Heparin cofactor 2 (SERPIND1) in Homo sapiens [P05546]

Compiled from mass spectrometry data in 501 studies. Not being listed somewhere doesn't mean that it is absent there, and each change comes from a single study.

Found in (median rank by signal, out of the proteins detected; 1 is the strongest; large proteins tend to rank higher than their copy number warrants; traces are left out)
* surgical drain fluid — no. 68 of 1700 (1 study)
* mural thrombus — no. 73 of 1700 (1 study)
* drain fluid — no. 71 of 1500 (1 study)
* exhaled breath condensate — no. 33 of 270 (1 study)
* intervertebral disc — no. 75 of 1400 (1 study)
* exhaled breath condensate (Homo sapiens with Mycobacterium tuberculosis) — no. 32 of 240 (1 study)
* amniotic fluid — no. 96 of 1700 (2 studies, 60 to 130)
* gingival crevicular fluid (Homo sapiens with microbial community) — no. 120 of 2500 (1 study)
* follicular fluid — no. 62 of 590 (2 studies, 37 to 87)
* wound fluid — no. 72 of 750 (1 study)
* aortic valve — no. 180 of 3800 (1 study)
* pleura — no. 220 of 5500 (1 study)
* intervertebral disc (Homo sapiens with Mycobacterium tuberculosis) — no. 120 of 1400 (1 study)
* blood serum — no. 58 of 310 (37 studies, middle half 50 to 74)
* bile — no. 150 of 2000 (2 studies, 110 to 190)
* cerebrospinal fluid — no. 95 of 680 (34 studies, middle half 83 to 120)
* blood plasma — no. 66 of 320 (78 studies, middle half 52 to 79)
* sonicate fluid — no. 170 of 1900 (2 studies, 130 to 210)
* cord blood plasma — no. 49 of 150 (1 study)
* synovial fluid — no. 73 of 310 (3 studies, 58 to 100)
* blood plasma (Homo sapiens with Severe acute respiratory syndrome coronavirus 2) — no. 76 of 290 (1 study)
* carotid atherosclerotic plaque — no. 250 of 3000 (2 studies, 160 to 330)
* seroma fluid — no. 72 of 210 (1 study)
* synovial membrane — no. 430 of 7000 (1 study)
* mitral valve — no. 240 of 1900 (2 studies, 190 to 280)
* dermal interstitial fluid — no. 120 of 480 (1 study)
* aqueous humor — no. 150 of 740 (6 studies, 76 to 190)
* feces (microbial community with Homo sapiens) — no. 230 of 1600 (1 study)
* carotid artery — no. 290 of 2200 (1 study)
* nasal secretions — no. 240 of 1400 (1 study)
* breast — no. 340 of 2600 (5 studies, 250 to 660)
* skull — no. 440 of 4200 (2 studies, 240 to 640)
* decidua — no. 300 of 1900 (1 study)
* skull bone marrow — no. 460 of 4300 (1 study)
* bronchoalveolar lavage fluid — no. 310 of 1800 (5 studies, 170 to 620)
* vitreous humor — no. 180 of 600 (4 studies, 70 to 200)
* cerebrospinal fluid (Homo sapiens with Streptococcus pneumoniae) — no. 96 of 160 (1 study)
* metastatic pancreatic ductal adenocarcinoma tumor — no. 660 of 7000 (1 study)
* uterine fluid — no. 390 of 2400 (1 study)
* lymph node perfusate — no. 330 of 1500 (1 study)
* naive T cells — no. 630 of 5400 (1 study)
* sural nerve — no. 260 of 920 (1 study)
* muscle-tendon tissue — no. 480 of 3000 (1 study)
* skeletal muscle interstitial fluid — no. 170 of 380 (1 study)
* kidney perfusate — no. 160 of 310 (1 study)
* trigeminal ganglion — no. 440 of 2300 (1 study)
* vertebra bone marrow — no. 680 of 5400 (1 study)
* infrarenal aorta — no. 450 of 2300 (1 study)
* nasal mucosa — no. 600 of 4000 (1 study)
* uterosacral ligament — no. 290 of 870 (1 study)
* bronchoalveolar lavage fluid (Homo sapiens with Severe acute respiratory syndrome coronavirus 2) — no. 270 of 720 (1 study)
* seminal vesicle — no. 440 of 1800 (1 study)
* kidney stone — no. 220 of 400 (1 study)
* visceral adipose tissue — no. 550 of 2300 (3 studies, 480 to 560)
* anus — no. 600 of 2600 (1 study)
* tear fluid — no. 620 of 2700 (6 studies, 320 to 1200)
* occipital artery — no. 780 of 4200 (1 study)
* tonsil — no. 570 of 2200 (1 study)
* left atrium — no. 890 of 5300 (1 study)
* ocular surface — no. 490 of 1600 (1 study)
* right atrium — no. 940 of 5200 (2 studies, 850 to 1000)
* pancreatic tumor stroma — no. 580 of 1900 (1 study)
* thoracic aorta — no. 1100 of 6800 (1 study)
* vertebra — no. 1000 of 5700 (1 study)
* temporal artery — no. 870 of 4200 (1 study)
* thrombus — no. 560 of 1800 (2 studies, 460 to 670)
* kidney tubulointerstitium — no. 1100 of 6800 (1 study)
* ovarian carcinoma — no. 920 of 4400 (1 study)
* blood — no. 430 of 950 (3 studies, 140 to 1500)
* liver metastasis — no. 1200 of 7000 (1 study)
* femoral artery — no. 850 of 3600 (1 study)
* lung — no. 810 of 3200 (8 studies, middle half 620 to 1200)
* urine — no. 560 of 1500 (9 studies, middle half 420 to 700)
* abdominal aorta — no. 360 of 600 (1 study)
* skin — no. 800 of 2900 (13 studies, middle half 400 to 980)
* craniopharyngioma — no. 900 of 3600 (1 study)
* subcutaneous adipose tissue — no. 830 of 3100 (4 studies, 530 to 2400)
* pelvis — no. 1100 of 5400 (1 study)
* saliva — no. 430 of 780 (2 studies, 360 to 500)
* pelvis bone marrow — no. 1100 of 5500 (1 study)
* olfactory mucosa — no. 920 of 3300 (1 study)
* colon — no. 1100 of 4300 (8 studies, middle half 930 to 1900)
* gingival crevicular fluid — no. 490 of 880 (1 study)
* meninges — no. 870 of 2800 (2 studies, 390 to 1400)
* glioblastoma — no. 1100 of 4300 (2 studies, 870 to 1300)
* head and neck squamous cell carcinoma tumor — no. 1600 of 9200 (1 study)
* adrenal gland — no. 1300 of 6300 (3 studies, 900 to 1700)
* colon submucosa/wall — no. 940 of 3000 (1 study)
* appendix — no. 780 of 2000 (1 study)
* melanoma — no. 1400 of 6100 (2 studies, 1300 to 1400)
* pancreatic stroma — no. 810 of 2000 (1 study)
* thyroid gland — no. 1200 of 4100 (2 studies, 850 to 1500)
* dental pulp — no. 550 of 870 (1 study)
* paraganglioma — no. 1100 of 3500 (1 study)
* urinary bladder — no. 1300 of 4600 (1 study)
* pancreatic tumor — no. 1400 of 5100 (4 studies, 1100 to 1500)
* lymph node — no. 910 of 2000 (1 study)
* right atrial appendage — no. 1300 of 3900 (1 study)
* dermis — no. 1000 of 2300 (3 studies, 550 to 1400)
* lung tumor — no. 1600 of 5700 (4 studies, 1200 to 2900)
* ovarian tumor — no. 1800 of 7300 (3 studies, 940 to 2700)
* left ventricle — no. 1500 of 5000 (5 studies, 1400 to 1700)
* mammary gland — no. 660 of 950 (1 study)
* dental plaque (microbial community with Homo sapiens) — no. 1100 of 2500 (1 study)
* medulloblastoma tumor — no. 2000 of 8300 (1 study)
* sputum — no. 820 of 1400 (4 studies, 110 to 1000)
* left atrial appendage — no. 1000 of 2200 (1 study)
* thyroid — no. 1000 of 2000 (2 studies, 930 to 1100)
* fibroblastic foci — no. 1200 of 2700 (1 study)
* ovary — no. 1400 of 3600 (2 studies, 300 to 2500)
* liver — no. 1600 of 4700 (18 studies, middle half 1300 to 1900)
* metastatic tumor — no. 1100 of 2100 (1 study)
* tumor — no. 1900 of 6200 (1 study)
* skeletal muscle — no. 1200 of 2700 (10 studies, middle half 1200 to 1300)
* pancreatic neuroendocrine neoplasm — no. 2000 of 7000 (1 study)
* prostate — no. 1200 of 2500 (3 studies, 1200 to 4300)
* kidney — no. 1400 of 3400 (6 studies, 940 to 1800)
* exocrine pancreas parenchyma — no. 1200 of 2500 (1 study)
* heart left ventricle — no. 2000 of 6800 (2 studies, 1800 to 2300)
* infected red blood cells (Plasmodium falciparum with Homo sapiens) — no. 1100 of 1900 (1 study)
* intestine — no. 1200 of 2200 (1 study)
* breast tumor — no. 1500 of 3500 (4 studies, 570 to 2200)
* anterior lens capsule — no. 2000 of 5500 (1 study)
* colon mucosa — no. 1700 of 3700 (4 studies, 1300 to 2100)
* oral squamous cell carcinoma — no. 1900 of 4600 (1 study)
* intermediate monocytes — no. 1800 of 4100 (1 study)
* hepatocyte spheroids — no. 1700 of 3400 (2 studies, 1400 to 1900)
* glioblastoma tumor — no. 1600 of 3100 (1 study)
* soleus muscle — no. 1700 of 3600 (1 study)
* amnion — no. 1300 of 2100 (1 study)
* tumor interstitial fluid — no. 1400 of 2200 (1 study)
* esophagus — no. 2200 of 5800 (3 studies, 1900 to 2400)
* ileum — no. 1700 of 3500 (1 study)
* left ventricle myocardium — no. 1600 of 2700 (2 studies, 1400 to 1700)
* brain — no. 2200 of 5700 (2 studies, 2200 to 2300)
* hepatocytes — no. 2100 of 4800 (4 studies, 1600 to 2200)
* platelets — no. 1700 of 3300 (2 studies, 1300 to 2100)
* heart — no. 2000 of 4200 (3 studies, 1200 to 2500)
* Merkel cell carcinoma xenograft tumor (Homo sapiens with Mus musculus) — no. 3100 of 11000 (1 study)
* medulloblastoma — no. 2700 of 7700 (2 studies, 1900 to 3400)
* kidney cortex — no. 2400 of 6200 (1 study)
* rectal cancer — no. 2000 of 4000 (1 study)
* myocardium — no. 1700 of 2800 (1 study)
* colorectal tumor — no. 2000 of 4000 (5 studies, 1800 to 2400)
* kidney tubules — no. 2300 of 5000 (1 study)
* interventricular septum — no. 2500 of 5400 (1 study)
* right ventricle myocardium — no. 1800 of 2600 (1 study)
* Burkitt lymphoma tumor — no. 2500 of 4900 (1 study)
* blood platelets — no. 2300 of 4100 (1 study)
* peripheral blood mononuclear cells — no. 2900 of 6500 (2 studies, 2700 to 3200)
* pancreas — no. 2800 of 5500 (2 studies, 2400 to 3100)
* bile duct — no. 2800 of 4600 (1 study)
* colon goblet cells — no. 3400 of 6800 (1 study)
* jejunal mucosa — no. 3600 of 6400 (1 study)
* white matter — no. 3900 of 6900 (1 study)
* memory T cells — no. 3600 of 5500 (1 study)
* Ewing sarcoma xenograft tumors (Homo sapiens with Mus musculus) — no. 3700 of 5600 (1 study)
* cerebral cortex — no. 4000 of 6200 (2 studies, 3600 to 4400)
* skin tumor — no. 4100 of 6500 (1 study)
* prefrontal cortex — no. 5300 of 8500 (1 study)

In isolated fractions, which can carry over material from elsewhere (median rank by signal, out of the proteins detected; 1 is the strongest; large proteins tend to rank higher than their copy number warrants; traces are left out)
* cerebrospinal fluid, extracellular vesicles — no. 32 of 680 (2 studies, 21 to 44)
* blood plasma, depleted of abundant proteins — no. 37 of 510 (39 studies, middle half 30 to 46)
* cerebrospinal fluid, bead-enriched fraction — no. 49 of 880 (1 study)
* amniotic fluid, depleted of abundant proteins (Homo sapiens with Human cytomegalovirus) — no. 59 of 960 (1 study)
* blood serum, depleted of abundant proteins — no. 40 of 420 (21 studies, middle half 32 to 62)
* blood plasma, depleted of abundant proteins (Homo sapiens with Salmonella enterica) — no. 40 of 350 (1 study)
* blood serum, extracellular vesicles (Homo sapiens with Mycobacterium tuberculosis) — no. 48 of 390 (1 study)
* blood serum, pH 11 aqueous phase fraction — no. 33 of 180 (1 study)
* breast adipose tissue, extracellular vesicles — no. 130 of 2300 (1 study)
* blood serum, extracellular vesicles — no. 72 of 580 (2 studies, 39 to 110)
* HepG2 cells, culture medium — no. 100 of 1100 (1 study)
* kidney machine perfusate, depleted of abundant proteins — no. 79 of 600 (1 study)
* ascites, extracellular vesicles — no. 130 of 1600 (2 studies, 32 to 230)
* vitreous humor, depleted of abundant proteins — no. 47 of 210 (1 study)
* blood, depleted of abundant proteins — no. 89 of 710 (1 study)
* wound fluid, peptide fraction (<30 kDa filtrate) — no. 100 of 840 (1 study)
* blood serum, pH 7 aqueous phase fraction — no. 46 of 170 (1 study)
* pericardial fluid, depleted of abundant proteins — no. 76 of 380 (1 study)
* ascites, soluble fraction — no. 80 of 380 (1 study)
* ascites, depleted of abundant proteins — no. 85 of 420 (1 study)
* leukocyte- and platelet-rich fibrin, culture medium — no. 140 of 900 (1 study)
* cerebrospinal fluid, depleted of abundant proteins — no. 130 of 750 (3 studies, 43 to 140)
* amniotic fluid, extracellular vesicles — no. 280 of 3400 (3 studies, 210 to 390)
* blood plasma, extracellular vesicles — no. 140 of 880 (10 studies, middle half 74 to 180)
* bronchoalveolar lavage fluid, depleted of abundant proteins — no. 190 of 1200 (2 studies, 180 to 190)
* hemodialysis filter membrane eluate, eluate — no. 180 of 1000 (1 study)
* blood plasma, perchloric acid-soluble fraction — no. 150 of 660 (1 study)
* urine, extracellular vesicles — no. 270 of 1700 (3 studies, 150 to 620)
* skin, cellular extract — no. 290 of 1500 (1 study)
* platelets, secretome — no. 390 of 1900 (1 study)
* aorta, heparin cation exchange peak — no. 460 of 1900 (1 study)
* aorta, anion exchange late peak — no. 450 of 1700 (1 study)

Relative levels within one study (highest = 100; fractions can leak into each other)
* hepatocytes 100, Kupffer cells 5
* skull 100, vertebra 61, pelvis 43

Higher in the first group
* severe calcific aortic stenosis vs non-stenotic controls [aortic valve tissue from human patients]: 2.3-fold (n=9)
* MIS-C fully recovered vs MIS-C acute stage [blood plasma of children]: 1.6-fold (n=8)
* atheromatous plaque vs healthy artery [human carotid artery tissue]: quantified only in Atheroma (n=5)
* subarachnoid hemorrhage vs control [cerebrospinal fluid from human patients]: 2.3-fold (n=4)
* ATTR amyloidosis vs AL amyloidosis [formalin-fixed paraffin-embedded endomyocardial biopsies from human heart]: 1.7-fold (n=28)
* non-peripartum cardiomyopathy vs healthy donors [left ventricular myocardium of adult women]: 2.3-fold (n=4)
* aneurysm tissue without thrombus vs control aorta [infrarenal abdominal aorta tissue from human adults]: 4.6-fold (n=5)
* hepatocellular carcinoma vs intrahepatic cholangiocarcinoma on normal liver [fresh-frozen tumour tissue from patients with liver or bile duct cancers]: 9-fold (n=6)
* pancreatoblastoma vs normal [formalin-fixed paraffin-embedded pancreas tissue from people]: 2.1-fold (n=9)
* pancreatic ductal adenocarcinoma vs normal [formalin-fixed paraffin-embedded pancreas tissue from people]: 2.4-fold (n=9)
* CKD stage 5 vs healthy controls [urine of adult people]: 14-fold (n=6)
* CKD stage 5 vs CKD stage 1 [urine of adult people]: 9.5-fold (n=9)
* recipients 4 weeks after transplantation vs donors before transplantation [urine of people in living kidney transplantation]: 5.3-fold (n=23)
* reconditioning with whole blood vs decellularized [tissue-engineered human veins]: 3.4-fold (n=15)
* proliferative diabetic retinopathy vs idiopathic epiretinal membrane [vitreous humor of patients undergoing vitrectomy, depleted of abundant proteins]: 1.9-fold (n=4)
* proliferative diabetic retinopathy vs age-related macular degeneration [vitreous humor of patients undergoing vitrectomy, depleted of abundant proteins]: 2-fold (n=3)

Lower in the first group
* adrenocortical tumour vs normal adrenal tissue [adrenal gland tissue from children]: 2.6-fold (n=32)
* MIS-C acute stage vs febrile viral infection [blood plasma of children]: 1.7-fold (n=16)
* 7 days storage vs immediate processing, citrate tube [large extracellular vesicles isolated from blood plasma of healthy adults]: 3.9-fold (n=3)
* first postoperative day vs before surgery [serum of patients undergoing elective major surgery]: 1.5-fold (n=20)
* ARDS vs healthy controls [serum from human adults]: 1.9-fold (n=5)
* triple-negative breast tumor vs matched adjacent non-tumor tissue [surgically resected breast tissue from patients with triple-negative breast cancer]: 3.9-fold (n=9)
* primary colorectal cancer tumour vs normal colon tissue [formalin-fixed paraffin-embedded tissue from colorectal cancer patients]: 1.6-fold (n=16)
* primary colorectal carcinoma vs normal adjacent mucosa [colon tissue of patients with metastatic colorectal cancer]: 2.9-fold (n=4)
* colorectal cancer tumor vs adjacent normal tissue [colon tissue from colorectal cancer patients]: 1.9-fold (n=45)
* lung adenocarcinoma vs matched adjacent normal lung [surgically resected lung tissue from lung adenocarcinoma patients]: 2.9-fold (n=22)
* lung tumor vs normal tumor-adjacent tissue [lung tissue of non-small cell lung cancer patients]: 2.2-fold (n=25)
* psoriatic lesional skin vs healthy skin [skin biopsies of human volunteers and psoriasis patients]: 2.9-fold (n=5)

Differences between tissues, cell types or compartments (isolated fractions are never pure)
* anion exchange early peak vs protein extract [guanidine-HCl extracts of thoracic aortic aneurysm tissue from patients]: 2-fold higher (n=3)
* EV-rich SEC fraction vs bulk protein SEC fraction [Homo sapiens ascites]: 5.7-fold lower (n=12)
* extracellular vesicles vs input CSF [Homo sapiens cerebrospinal fluid]: 3.4-fold higher (n=2, technical repeats)
* fibroblastic focus vs adjacent alveoli [Homo sapiens]: 2.6-fold higher (n=6)
* fibroblastic foci vs IPF alveoli [laser-capture microdissected formalin-fixed lung tissue from humans]: 2.2-fold higher (n=12)
* hepatic stellate cells vs hepatocytes [Homo sapiens]: quantified only in Hepatocytes (n=3)
* stroma vs tumor epithelium [Homo sapiens]: 10-fold higher (n=15)
* red blood cells vs dermal interstitial fluid [Homo sapiens]: 100-fold lower (n=5)
* skull vs pelvis [Homo sapiens]: 2.2-fold higher (n=15)
* skull vs vertebra [Homo sapiens]: 1.6-fold higher (n=15)
* subacromial bursa vs supraspinatus tendon [Homo sapiens]: 2.5-fold lower (n=7)
* synovial fluid vs blood plasma [Homo sapiens]: 1.8-fold lower (n=9)
* whole adipose tissue vs stromal vascular fraction [Homo sapiens]: 1.8-fold higher (n=7)